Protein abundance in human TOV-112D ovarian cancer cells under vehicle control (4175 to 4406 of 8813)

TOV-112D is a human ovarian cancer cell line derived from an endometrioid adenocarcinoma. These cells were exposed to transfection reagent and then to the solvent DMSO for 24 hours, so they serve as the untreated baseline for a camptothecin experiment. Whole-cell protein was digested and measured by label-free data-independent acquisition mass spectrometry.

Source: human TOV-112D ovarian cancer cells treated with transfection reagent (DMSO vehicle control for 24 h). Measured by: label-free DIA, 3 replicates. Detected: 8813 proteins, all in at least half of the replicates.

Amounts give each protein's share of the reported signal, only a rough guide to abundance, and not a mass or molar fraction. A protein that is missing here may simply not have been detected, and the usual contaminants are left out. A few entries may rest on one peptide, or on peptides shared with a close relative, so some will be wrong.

| rank | gene | description | share (ppm) |
| --- | --- | --- | --- |
| 4175 | SEC24D | Protein transport protein Sec24D | 20 |
| 4176 | THNSL1 | Threonine synthase-like 1 | 20 |
| 4177 | REEP2 | Receptor expression-enhancing protein 2 | 20 |
| 4178 | AARS2 | Alanine--tRNA ligase, mitochondrial | 20 |
| 4179 | MED19 | Mediator of RNA polymerase II transcription subunit 19 | 20 |
| 4180 | STARD7 | StAR-related lipid transfer protein 7, mitochondrial | 20 |
| 4181 | IFT22 | Intraflagellar transport protein 22 homolog | 20 |
| 4182 | MTO1 | 5-taurinomethyluridine-[tRNA] synthase subunit MTO1, mitochondrial | 20 |
| 4183 | PIK3R4 | Phosphoinositide 3-kinase regulatory subunit 4 | 20 |
| 4184 | RCOR3 | REST corepressor 3 | 20 |
| 4185 | DGKH | Diacylglycerol kinase eta | 20 |
| 4186 | REEP6 | Receptor expression-enhancing protein 6 | 20 |
| 4187 | RIOX2 | Ribosomal oxygenase 2 | 20 |
| 4188 | CPT1B | Carnitine O-palmitoyltransferase 1, muscle isoform | 20 |
| 4189 | GFM2 | Ribosome-releasing factor 2, mitochondrial | 20 |
| 4190 | TANC1 | Protein TANC1 | 20 |
| 4191 | SDE2 | Splicing regulator SDE2 | 20 |
| 4192 | NAP1L5 | Nucleosome assembly protein 1-like 5 | 20 |
| 4193 | KATNBL1 | KATNB1-like protein 1 | 20 |
| 4194 | DESI1 | Desumoylating isopeptidase 1 | 20 |
| 4195 | USP8 | Ubiquitin carboxyl-terminal hydrolase 8 | 20 |
| 4196 | FAM114A1 | Protein NOXP20 | 20 |
| 4197 | SLC7A11 | Cystine/glutamate transporter | 20 |
| 4198 | CDK7 | Cyclin-dependent kinase 7 | 20 |
| 4199 | CRAT | Carnitine O-acetyltransferase | 20 |
| 4200 | FITM2 | Acyl-coenzyme A diphosphatase FITM2 | 20 |
| 4201 | STAT6 | Signal transducer and activator of transcription 6 | 20 |
| 4202 | ALDH16A1 | Aldehyde dehydrogenase family 16 member A1 | 20 |
| 4203 | SLC2A1 | Solute carrier family 2, facilitated glucose transporter member 1 | 20 |
| 4204 | RNF214 | RING finger protein 214 | 20 |
| 4205 | PIP5K1A | Phosphatidylinositol 4-phosphate 5-kinase type-1 alpha | 20 |
| 4206 | APPL2 | DCC-interacting protein 13-beta | 20 |
| 4207 | FLVCR1 | Choline/ethanolamine transporter FLVCR1 | 20 |
| 4208 | SMARCAL1 | SWI/SNF-related matrix-associated actin-dependent regulator of chromatin subfamily A-like protein 1 | 20 |
| 4209 | MRPS17 | Small ribosomal subunit protein uS17m | 20 |
| 4210 | TM7SF3 | Transmembrane 7 superfamily member 3 | 20 |
| 4211 | KDM3B | Lysine-specific demethylase 3B | 20 |
| 4212 | DCTN5 | Dynactin subunit 5 | 20 |
| 4213 | BPNT2 | Golgi-resident adenosine 3',5'-bisphosphate 3'-phosphatase | 20 |
| 4214 | ZGPAT | Zinc finger CCCH-type with G patch domain-containing protein | 20 |
| 4215 | NEMP1 | Nuclear envelope integral membrane protein 1 | 20 |
| 4216 | TAF6L | TAF6-like RNA polymerase II p300/CBP-associated factor-associated factor 65 kDa subunit 6L | 20 |
| 4217 | KLF16 | Krueppel-like factor 16 | 20 |
| 4218 | TRAPPC12 | Trafficking protein particle complex subunit 12 | 20 |
| 4219 | SLC2A3 | Solute carrier family 2, facilitated glucose transporter member 3 | 20 |
| 4220 | GXYLT1 | Glucoside xylosyltransferase 1 | 20 |
| 4221 | PIMREG | Protein PIMREG | 20 |
| 4222 | ORC1 | Origin recognition complex subunit 1 | 20 |
| 4223 | PDCD2L | Programmed cell death protein 2-like | 20 |
| 4224 | ACTR10 | Actin-related protein 10 | 20 |
| 4225 | RCE1 | CAAX prenyl protease 2 | 20 |
| 4226 | ZNF281 | Zinc finger protein 281 | 20 |
| 4227 | ITM2C | Integral membrane protein 2C | 20 |
| 4228 | NSMAF | Protein FAN | 20 |
| 4229 | TCF19 | Transcription factor 19 | 20 |
| 4230 | SLC9A6 | Sodium/hydrogen exchanger 6 | 20 |
| 4231 | EEFSEC | Selenocysteine-specific elongation factor | 20 |
| 4232 | KBTBD2 | Kelch repeat and BTB domain-containing protein 2 | 20 |
| 4233 | SLC44A1 | Choline transporter-like protein 1 | 20 |
| 4234 | POLG2 | DNA polymerase subunit gamma-2 | 20 |
| 4235 | GULP1 | PTB domain-containing engulfment adapter protein 1 | 20 |
| 4236 | GPALPP1 | GPALPP motifs-containing protein 1 | 20 |
| 4237 | TLE5 | TLE family member 5 | 20 |
| 4238 | PSENEN | Gamma-secretase subunit PEN-2 | 20 |
| 4239 | OARD1 | ADP-ribose glycohydrolase OARD1 | 20 |
| 4240 | SNCB | Beta-synuclein | 20 |
| 4241 | MEAK7 | MTOR-associated protein MEAK7 | 20 |
| 4242 | NGLY1 | Peptide-N(4)-(N-acetyl-beta-glucosaminyl)asparagine amidase | 20 |
| 4243 | DCUN1D1 | DCN1-like protein 1 | 20 |
| 4244 | MAN2A2 | Alpha-mannosidase 2x | 20 |
| 4245 | EDIL3 | EGF-like repeat and discoidin I-like domain-containing protein 3 | 20 |
| 4246 | NFS1 | Cysteine desulfurase | 20 |
| 4247 | IFNGR1 | Interferon gamma receptor 1 | 20 |
| 4248 | TBX2 | T-box transcription factor TBX2 | 19 |
| 4249 | C17orf75 | Protein Njmu-R1 | 19 |
| 4250 | SURF6 | Surfeit locus protein 6 | 19 |
| 4251 | NDUFB7 | NADH dehydrogenase [ubiquinone] 1 beta subcomplex subunit 7 | 19 |
| 4252 | EPN2 | Epsin-2 | 19 |
| 4253 | NEDD1 | Protein NEDD1 | 19 |
| 4254 | ANAPC5 | Anaphase-promoting complex subunit 5 | 19 |
| 4255 | CCNH | Cyclin-H | 19 |
| 4256 | MIOS | GATOR2 complex protein MIOS | 19 |
| 4257 | ZNF532 | Zinc finger protein 532 | 19 |
| 4258 | BLOC1S1 | Biogenesis of lysosome-related organelles complex 1 subunit 1 | 19 |
| 4259 | CTU2 | Cytoplasmic tRNA 2-thiolation protein 2 | 19 |
| 4260 | MFN2 | Mitofusin-2 | 19 |
| 4261 | RASSF8 | Ras association domain-containing protein 8 | 19 |
| 4262 | SUMF1 | Formylglycine-generating enzyme | 19 |
| 4263 | VPS16 | Vacuolar protein sorting-associated protein 16 homolog | 19 |
| 4264 | SRD5A3 | Polyprenal reductase | 19 |
| 4265 | MAP2K3 | Dual specificity mitogen-activated protein kinase kinase 3 | 19 |
| 4266 | ZNF384 | Zinc finger protein 384 | 19 |
| 4267 | ESYT2 | Extended synaptotagmin-2 | 19 |
| 4268 | TACC1 | Transforming acidic coiled-coil-containing protein 1 | 19 |
| 4269 | UBE2H | Ubiquitin-conjugating enzyme E2 H | 19 |
| 4270 | SETD2 | Histone-lysine N-methyltransferase SETD2 | 19 |
| 4271 | ARID1B | AT-rich interactive domain-containing protein 1B | 19 |
| 4272 | ARL2BP | ADP-ribosylation factor-like protein 2-binding protein | 19 |
| 4273 | TECPR2 | Tectonin beta-propeller repeat-containing protein 2 | 19 |
| 4274 | DDA1 | DET1- and DDB1-associated protein 1 | 19 |
| 4275 | BDH2 | Dehydrogenase/reductase SDR family member 6 | 19 |
| 4276 | UBAP1 | Ubiquitin-associated protein 1 | 19 |
| 4277 | UBL5 | Ubiquitin-like protein 5 | 19 |
| 4278 | UBAC1 | Ubiquitin-associated domain-containing protein 1 | 19 |
| 4279 | STK3 | Serine/threonine-protein kinase 3 | 19 |
| 4280 | PHKA1 | Phosphorylase b kinase regulatory subunit alpha, skeletal muscle isoform | 19 |
| 4281 | ALDH1L2 | Mitochondrial 10-formyltetrahydrofolate dehydrogenase | 19 |
| 4282 | VPS50 | Syndetin | 19 |
| 4283 | TRAPPC10 | Trafficking protein particle complex subunit 10 | 19 |
| 4284 | FTSJ1 | tRNA (cytidine(32)/guanosine(34)-2'-O)-methyltransferase | 19 |
| 4285 | HECTD3 | E3 ubiquitin-protein ligase HECTD3 | 19 |
| 4286 | S100A11 | Protein S100-A11 | 19 |
| 4287 | PCNT | Pericentrin | 19 |
| 4288 | ATP9A | Probable phospholipid-transporting ATPase IIA | 19 |
| 4289 | TANGO6 | Transport and Golgi organization protein 6 homolog | 19 |
| 4290 | TRIAP1 | TP53-regulated inhibitor of apoptosis 1 | 19 |
| 4291 | DUS3L | tRNA-dihydrouridine(47) synthase [NAD(P)(+)]-like | 19 |
| 4292 | SFT2D3 | Vesicle transport protein SFT2C | 19 |
| 4293 | NR2C2 | Nuclear receptor subfamily 2 group C member 2 | 19 |
| 4294 | WDR70 | WD repeat-containing protein 70 | 19 |
| 4295 | USP28 | Ubiquitin carboxyl-terminal hydrolase 28 | 19 |
| 4296 | CACUL1 | CDK2-associated and cullin domain-containing protein 1 | 19 |
| 4297 | METTL14 | N(6)-adenosine-methyltransferase non-catalytic subunit METTL14 | 19 |
| 4298 | GALNT9 | Polypeptide N-acetylgalactosaminyltransferase 9 | 19 |
| 4299 | POLD3 | DNA polymerase delta subunit 3 | 19 |
| 4300 | INTS10 | Integrator complex subunit 10 | 19 |
| 4301 | MYD88 | Myeloid differentiation primary response protein MyD88 | 19 |
| 4302 | TMEM115 | Transmembrane protein 115 | 19 |
| 4303 | COL4A2 | Collagen alpha-2(IV) chain | 19 |
| 4304 | TXLNG | Gamma-taxilin | 19 |
| 4305 | PNISR | Arginine/serine-rich protein PNISR | 19 |
| 4306 | XPC | DNA repair protein complementing XP-C cells | 19 |
| 4307 | DHRS7B | Dehydrogenase/reductase SDR family member 7B | 19 |
| 4308 | TLK2 | Serine/threonine-protein kinase tousled-like 2 | 19 |
| 4309 | COMMD7 | COMM domain-containing protein 7 | 19 |
| 4310 | CKS2 | Cyclin-dependent kinases regulatory subunit 2 | 19 |
| 4311 | TNFRSF10A | Tumor necrosis factor receptor superfamily member 10A | 19 |
| 4312 | MITD1 | MIT domain-containing protein 1 | 19 |
| 4313 | CORO1A | Coronin-1A | 19 |
| 4314 | TBC1D5 | TBC1 domain family member 5 | 19 |
| 4315 | C8orf82 | UPF0598 protein C8orf82 | 19 |
| 4316 | TRMT1 | tRNA (guanine(26)-N(2))-dimethyltransferase | 19 |
| 4317 | ARRB1 | Beta-arrestin-1 | 19 |
| 4318 | TAF2 | Transcription initiation factor TFIID subunit 2 | 19 |
| 4319 | YEATS4 | YEATS domain-containing protein 4 | 19 |
| 4320 | ADAM17 | Disintegrin and metalloproteinase domain-containing protein 17 | 19 |
| 4321 | ELP4 | Elongator complex protein 4 | 19 |
| 4322 | FEZ2 | Fasciculation and elongation protein zeta-2 | 19 |
| 4323 | NUDT9 | ADP-ribose pyrophosphatase, mitochondrial | 19 |
| 4324 | RBM5 | RNA-binding protein 5 | 19 |
| 4325 | CIC | Protein capicua homolog | 19 |
| 4326 | WASF1 | Actin-binding protein WASF1 | 19 |
| 4327 | THBS3 | Thrombospondin-3 | 19 |
| 4328 | DAXX | Death domain-associated protein 6 | 19 |
| 4329 | NSMCE3 | Non-structural maintenance of chromosomes element 3 homolog | 19 |
| 4330 | SNX11 | Sorting nexin-11 | 19 |
| 4331 | GTPBP1 | GTP-binding protein 1 | 19 |
| 4332 | OTULIN | Ubiquitin thioesterase otulin | 19 |
| 4333 | IKBKG | NF-kappa-B essential modulator | 19 |
| 4334 | BCL9 | B-cell CLL/lymphoma 9 protein | 19 |
| 4335 | ZFAND5 | AN1-type zinc finger protein 5 | 19 |
| 4336 | FYCO1 | FYVE and coiled-coil domain-containing protein 1 | 19 |
| 4337 | AGPAT2 | 1-acyl-sn-glycerol-3-phosphate acyltransferase beta | 19 |
| 4338 | SFXN4 | Sideroflexin-4 | 19 |
| 4339 | CHN1 | N-chimaerin | 19 |
| 4340 | ARL6IP1 | ADP-ribosylation factor-like protein 6-interacting protein 1 | 19 |
| 4341 | CLCN7 | H(+)/Cl(-) exchange transporter 7 | 19 |
| 4342 | LENG1 | Leukocyte receptor cluster member 1 | 19 |
| 4343 | ORC6 | Origin recognition complex subunit 6 | 19 |
| 4344 | YIPF4 | Protein YIPF4 | 19 |
| 4345 | YY2 | Transcription factor YY2 | 19 |
| 4346 | SLAIN2 | SLAIN motif-containing protein 2 | 19 |
| 4347 | VIRMA | Protein virilizer homolog | 19 |
| 4348 | CEP43 | Centrosomal protein 43 | 19 |
| 4349 | MORF4L2 | Mortality factor 4-like protein 2 | 19 |
| 4350 | TTL | Tubulin--tyrosine ligase | 19 |
| 4351 | COMMD6 | COMM domain-containing protein 6 | 19 |
| 4352 | TTC19 | Tetratricopeptide repeat protein 19, mitochondrial | 19 |
| 4353 | ALKBH7 | Alpha-ketoglutarate-dependent dioxygenase alkB homolog 7, mitochondrial | 19 |
| 4354 | CBLL1 | E3 ubiquitin-protein ligase Hakai | 19 |
| 4355 | DHX33 | ATP-dependent RNA helicase DHX33 | 19 |
| 4356 | NOVA2 | RNA-binding protein Nova-2 | 19 |
| 4357 | FYTTD1 | UAP56-interacting factor | 19 |
| 4358 | SETD9 | SET domain-containing protein 9 | 18 |
| 4359 | PRPF38B | Pre-mRNA-splicing factor 38B | 18 |
| 4360 | MFSD10 | Major facilitator superfamily domain-containing protein 10 | 18 |
| 4361 | NUF2 | Kinetochore protein Nuf2 | 18 |
| 4362 | ADSS1 | Adenylosuccinate synthetase isozyme 1 | 18 |
| 4363 | MFSD8 | Major facilitator superfamily domain-containing protein 8 | 18 |
| 4364 | R3HDM1 | R3H domain-containing protein 1 | 18 |
| 4365 | MSRB3 | Methionine-R-sulfoxide reductase B3 | 18 |
| 4366 | CHCHD6 | MICOS complex subunit MIC25 | 18 |
| 4367 | CYTH1 | Cytohesin-1 | 18 |
| 4368 | UQCC6 | Ubiquinol-cytochrome c reductase complex assembly factor 6 | 18 |
| 4369 | IPO13 | Importin-13 | 18 |
| 4370 | OTUD6B | Deubiquitinase OTUD6B | 18 |
| 4371 | GOLM1 | Golgi membrane protein 1 | 18 |
| 4372 | CYBC1 | Cytochrome b-245 chaperone 1 | 18 |
| 4373 | EMC8 | ER membrane protein complex subunit 8 | 18 |
| 4374 | ARK2N | Protein ARK2N | 18 |
| 4375 | AURKB | Aurora kinase B | 18 |
| 4376 | TMSB10 | Thymosin beta-10 | 18 |
| 4377 | RBPJ | Recombining binding protein suppressor of hairless | 18 |
| 4378 | SLC39A10 | Zinc transporter ZIP10 | 18 |
| 4379 | FAM117B | Protein FAM117B | 18 |
| 4380 | BARD1 | BRCA1-associated RING domain protein 1 | 18 |
| 4381 | COQ8B | Atypical kinase COQ8B, mitochondrial | 18 |
| 4382 | PI4KA | Phosphatidylinositol 4-kinase alpha | 18 |
| 4383 | METTL2B | tRNA N(3)-cytidine methyltransferase METTL2B | 18 |
| 4384 | MYBL2 | Myb-related protein B | 18 |
| 4385 | LNPK | Endoplasmic reticulum junction formation protein lunapark | 18 |
| 4386 | ACTR1B | Beta-centractin | 18 |
| 4387 | GLRX2 | Glutaredoxin-2, mitochondrial | 18 |
| 4388 | TST | Thiosulfate sulfurtransferase | 18 |
| 4389 | VPS52 | Vacuolar protein sorting-associated protein 52 homolog | 18 |
| 4390 | GSTA4 | Glutathione S-transferase A4 | 18 |
| 4391 | MEPCE | 7SK snRNA methylphosphate capping enzyme | 18 |
| 4392 | PCDH18 | Protocadherin-18 | 18 |
| 4393 | PSMG3 | Proteasome assembly chaperone 3 | 18 |
| 4394 | NRDE2 | Nuclear exosome regulator NRDE2 | 18 |
| 4395 | INTS13 | Integrator complex subunit 13 | 18 |
| 4396 | JAM2 | Junctional adhesion molecule B | 18 |
| 4397 | MED12 | Mediator of RNA polymerase II transcription subunit 12 | 18 |
| 4398 | KIDINS220 | Kinase D-interacting substrate of 220 kDa | 18 |
| 4399 | GATD1 | Glutamine amidotransferase-like class 1 domain-containing protein 1 | 18 |
| 4400 | IRS1 | Insulin receptor substrate 1 | 18 |
| 4401 | DPH1 | 2-(3-amino-3-carboxypropyl)histidine synthase subunit 1 | 18 |
| 4402 | HDAC3 | Histone deacetylase 3 | 18 |
| 4403 | GLI1 | Zinc finger protein GLI1 | 18 |
| 4404 | NIN | Ninein | 18 |
| 4405 | HMCN1 | Hemicentin-1 | 18 |
| 4406 | AFF4 | AF4/FMR2 family member 4 | 18 |